**Large ribosomal subunit protein P1 (Rplp1) in Rattus norvegicus**

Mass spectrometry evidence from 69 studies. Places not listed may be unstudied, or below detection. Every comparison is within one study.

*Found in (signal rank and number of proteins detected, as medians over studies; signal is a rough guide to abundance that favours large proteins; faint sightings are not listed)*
* RCS cells [no. 78 of 3400 (1 study)]
* PC12 cells [no. 100 of 3700 (2 studies, 99 to 100)]
* ovary [no. 94 of 2400 (1 study)]
* atrial cardiomyocytes [no. 150 of 4400 (1 study)]
* bone marrow mesenchymal stromal cells [no. 190 of 7300 (1 study)]
* submandibular gland [no. 170 of 4700 (1 study)]
* primary hepatocytes [no. 130 of 2200 (1 study)]
* C6 cells [no. 110 of 770 (1 study)]
* cardiac fibroblasts [no. 220 of 2800 (1 study)]
* astrocytes [no. 210 of 2200 (2 studies, 120 to 310)]
* INS-1 cells [no. 380 of 5000 (1 study)]
* muscle [no. 280 of 1400 (1 study)]
* testis [no. 420 of 3000 (4 studies, 270 to 1500)]
* plantaris muscle [no. 260 of 1100 (1 study)]
* heart ventricle [no. 370 of 2100 (1 study)]
* cerebellum molecular layer [no. 690 of 5100 (1 study)]
* INS-1 832/13 cells [no. 550 of 3200 (1 study)]
* left atrium [no. 770 of 5600 (1 study)]
* liver [no. 550 of 2800 (11 studies, middle half 280 to 730)]
* cortical neurons [no. 600 of 3300 (2 studies, 380 to 830)]
* colon [no. 450 of 1800 (1 study)]
* right atrium [no. 890 of 5700 (1 study)]
* left ventricle [no. 880 of 5400 (1 study)]
* spinal cord [no. 840 of 4900 (3 studies, 550 to 1300)]
* spinal dorsal horn [no. 510 of 1700 (1 study)]
* lung [no. 790 of 3900 (2 studies, 420 to 1200)]
* right ventricle [no. 720 of 3200 (2 studies, 680 to 770)]
* skeletal muscle [no. 660 of 2600 (2 studies, 380 to 930)]
* cerebellar white matter [no. 920 of 4900 (1 study)]
* neurointermediate lobe of pituitary [no. 1300 of 7400 (2 studies, 960 to 1700)]
* kidney [no. 980 of 4000 (6 studies, 510 to 4200)]
* spleen [no. 810 of 2600 (1 study)]
* heart [no. 930 of 3100 (10 studies, middle half 350 to 1300)]
* thymus [no. 1000 of 3800 (1 study)]
* INS-1E cells [no. 1400 of 6300 (2 studies, 1100 to 1700)]
* hippocampus [no. 1000 of 3100 (7 studies, 210 to 2800)]
* brain [no. 1100 of 3000 (6 studies, 670 to 1900)]
* cerebral cortex [no. 1300 of 3900 (1 study)]
* NR8383 cells [no. 850 of 1300 (1 study)]
* neocortex [no. 1300 of 3300 (1 study)]
* NR8383 macrophages [no. 860 of 1300 (1 study)]
* cochlea [no. 1100 of 2000 (1 study)]
* cardiomyocytes [no. 1900 of 4200 (2 studies, 250 to 3600)]
* frontal cortex [no. 2800 of 5800 (2 studies, 1700 to 3900)]

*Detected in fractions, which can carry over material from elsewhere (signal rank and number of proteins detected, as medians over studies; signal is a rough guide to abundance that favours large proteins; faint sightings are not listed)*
* INS-1E cells, nucleus [no. 320 of 9300 (1 study)]
* INS-1E cells, membranes [no. 420 of 9300 (1 study)]
* spermatids, manchette [no. 190 of 1700 (1 study)]
* primary hepatocytes, culture medium [no. 150 of 720 (1 study)]
* NR8383 cells, culture medium [no. 200 of 780 (1 study)]
* INS-1E cells, cytoplasm [no. 1300 of 6800 (1 study)]

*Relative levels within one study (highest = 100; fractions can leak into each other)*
* spleen 100, liver 78, skeletal muscle 74, heart 70, down to brain 29
* liver 100, testis 84, kidney 60, brain 47
* fractions of INS-1E cells: nucleus 100, membranes 43, cytoplasm 18, whole 16

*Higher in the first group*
* 1 day of differentiation vs undifferentiated myoblasts — membrane-enriched fraction of rat L6 myoblast cell line differentiated into myotubes — 1.3x (n=3)
* 3 days of differentiation vs undifferentiated myoblasts — membrane-enriched fraction of rat L6 myoblast cell line differentiated into myotubes — 1.3x (n=3)
* 7-day myotubes vs undifferentiated myoblasts — membrane-enriched fraction of rat L6 myoblast cell line differentiated into myotubes — 1.4x (n=3)
* pregnancy (day 18 of gestation) vs non-pregnant — liver of adult female Wistar rats — 1.8x (n=7)

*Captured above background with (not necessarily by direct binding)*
* PDE3A2-mCherry pull-down vs mCherry alone — RFP-Trap pull-downs from neonatal rat ventricular myocytes — quantified only in PDE3A2 bait (n=3)

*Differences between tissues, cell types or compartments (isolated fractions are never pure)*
* brain vs liver — Rattus norvegicus — 2.1x lower (n=3)
* membrane fraction vs total lysate — Rattus norvegicus INS-1E cells — 2.1x higher (n=3)
* nucleus vs total lysate — Rattus norvegicus INS-1E cells — 5.8x higher (n=3)
* kidney vs liver — Rattus norvegicus — 1.6x lower (n=3)
* liver vs brain — Rattus norvegicus — 2.4x higher (n=8, technical repeats)
* skeletal muscle vs liver, both fresh frozen — Rattus norvegicus — 1.6x lower (n=4)
* testis vs liver, both fresh frozen — Rattus norvegicus — 1.8x lower (n=4)